== Fam76a (Protein FAM76A) in Mus musculus ==

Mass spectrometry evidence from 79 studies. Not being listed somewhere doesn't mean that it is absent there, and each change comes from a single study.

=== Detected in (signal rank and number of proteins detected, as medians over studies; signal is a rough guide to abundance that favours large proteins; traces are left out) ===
- E0771 cells: rank 1200 of 6000 (1 study)
- blood basophils: rank 1700 of 3700 (1 study)
- spinal cord neural stem cells: rank 2400 of 5400 (1 study)
- spermatogonia: rank 2600 of 4600 (1 study)
- activated CD4+ T cells: rank 2700 of 4800 (1 study)
- forebrain excitatory neurons: rank 2700 of 4700 (1 study)
- round spermatids: rank 3200 of 6100 (2 studies, 2900 to 3600)
- lymph node T cells: rank 3500 of 7000 (1 study)
- lung tumor: rank 2900 of 4400 (1 study)
- microglia: rank 4000 of 8300 (2 studies, 3400 to 4700)
- bone marrow-derived macrophages: rank 3500 of 6100 (3 studies, 3200 to 3700)
- embryonic stem cells: rank 3600 of 6100 (7 studies, 3200 to 4400)
- podocytes: rank 4000 of 7400 (1 study)
- B cells: rank 4100 of 7500 (1 study)
- glomeruli: rank 4700 of 9700 (1 study)
- T cells: rank 4100 of 7400 (1 study)
- B16-F10 cells: rank 4100 of 7400 (1 study)
- IMG microglial cells: rank 4400 of 8100 (1 study)
- CD4+ T cells: rank 4200 of 7200 (4 studies, 2900 to 4700)
- C2C12 cells: rank 4200 of 7200 (1 study)
- J774A.1 cells: rank 3800 of 5900 (1 study)
- spleen: rank 4500 of 8300 (2 studies, 4400 to 4700)
- embryonic fibroblasts: rank 4300 of 7200 (4 studies, 3200 to 4400)
- colon epithelium (Mus musculus with Citrobacter rodentium): rank 4000 of 6300 (1 study)
- tenocytes: rank 4000 of 6200 (1 study)
- kidney: rank 5400 of 11000 (1 study)
- testis: rank 4900 of 8600 (3 studies, 4100 to 5300)
- cortical neurons: rank 4400 of 7000 (2 studies, 3500 to 5300)
- ML-1 cells: rank 4400 of 7000 (1 study)
- RAW264.7 cells: rank 4300 of 6200 (1 study)
- immortalized bone marrow-derived macrophages: rank 4300 of 6300 (1 study)
- thoracic aorta: rank 4900 of 7900 (1 study)
- cardiac outflow tract: rank 4400 of 6200 (1 study)
- cytotoxic T cells: rank 4500 of 6600 (1 study)
- glomerulus: rank 4700 of 7200 (2 studies, 3800 to 5600)
- MH22a cells: rank 4400 of 6300 (1 study)
- colon epithelial cells: rank 4700 of 7300 (2 studies, 4600 to 4900)
- liver: rank 5300 of 9000 (2 studies, 5200 to 5500)
- CD8+ T cells: rank 5100 of 7700 (5 studies, 4800 to 5500)
- spinal cord stem cell cultures: rank 5200 of 7700 (1 study)
- hippocampus: rank 5500 of 8400 (1 study)
- thymus: rank 5500 of 8000 (1 study)
- brain: rank 6200 of 9700 (2 studies, 6100 to 6200)
- blood progenitor cells: rank 5800 of 8300 (1 study)
- thalamus: rank 6100 of 8800 (1 study)
- striatum: rank 6100 of 8800 (1 study)
- primary neurons: rank 6300 of 9200 (1 study)

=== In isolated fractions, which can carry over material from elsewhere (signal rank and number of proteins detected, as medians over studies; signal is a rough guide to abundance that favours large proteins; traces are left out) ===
- embryonic stem cells, chromatin: rank 1700 of 7900 (1 study)

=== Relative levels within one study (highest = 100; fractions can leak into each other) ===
- microglia 100, BV-2 cells 9

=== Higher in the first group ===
- activated vs naive — primary B cells from mouse lymph nodes — 2.4-fold (n=3)
- 2i + LIF medium vs serum + LIF medium — chromatin purified by SPACE from 46C mouse embryonic stem cells — 2.2-fold (n=2)
- tirapazamine-resistant subline (kept in 5 µM tirapazamine) vs parental line — mouse MH22a hepatoma cells — 1.5-fold (n=3)
- round spermatids vs late diplotene spermatocytes — sorted male germ cells from mouse testis — 2.6-fold (n=3)
- fluvastatin pre-treatment vs none, both LPS + IL-4 in normal medium — splenic B cells from adult C57BL/6J mice — 2.5-fold (n=4)

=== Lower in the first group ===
- TLR9 ligand added vs none, in Rock1 knockout B cells stimulated with anti-IgM and anti-CD40 — splenic CD23+ B cells from mice, purified and stimulated in vitro — 1.3-fold (n=4)
- anti-CD40 (40 h) vs naive — B cells purified from lymph nodes of adult C57BL/6 mice — 1.6-fold (n=3)
- day 3 vs day 0 of reprogramming, CYLD-deficient — mouse embryonic fibroblasts and early iPSC colonies during reprogramming with Yamanaka factors — 1.6-fold (n=3)
- epiblast-like cells (48 h differentiation) vs naive embryonic stem cells, both wild type — epiblast-like cells differentiated for 48 h from mouse J1 embryonic stem cells vs naive mouse J1 embryonic stem cells cultured in 2i/LIF — 1.6-fold (n=3)
- 72 h vs 0 h — mouse embryonic stem cell-derived gastruloids — quantified only in 0 h (n=3)
- ischemia-reperfusion injury vs sham, both on methionine-deprived diet — kidney of male mice — 1.8-fold (n=3)
- IgE and IL-4 vs untreated — cultured primary mouse mast cells — 1.8-fold (n=4)
- early pachytene vs zygotene spermatocytes — sorted male germ cells from mouse testis — 1.5-fold (n=3)
- 4 weeks vs 1 week of age — spleen of C57BL/6J mice — 1.7-fold (n=10)
- Mov10l1 conditional knockout vs littermate control — testes of adult mice — 2.7-fold (n=5)

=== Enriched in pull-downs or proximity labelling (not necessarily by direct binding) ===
- HA-IKZF1 wild-type pull-down vs control cells pull-down — anti-HA pull-downs from mouse B3 pre-B cells — quantified only in IKZF1 wild type (n=3)
- FLAG-C18ORF25 pull-down vs FLAG-GFP alone, basal state — anti-FLAG pull-downs from mouse C2C12 myotubes expressing FLAG-C18ORF25 vs anti-FLAG pull-downs from mouse C2C12 myotubes expressing FLAG-GFP — 5.5-fold (n=4)

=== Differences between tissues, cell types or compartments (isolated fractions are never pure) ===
- nucleus vs whole cell input — mouse neural stem cells — 2-fold higher (n=4)
- nucleus vs cytosol — mouse neural stem cells — 1.5-fold higher (n=4)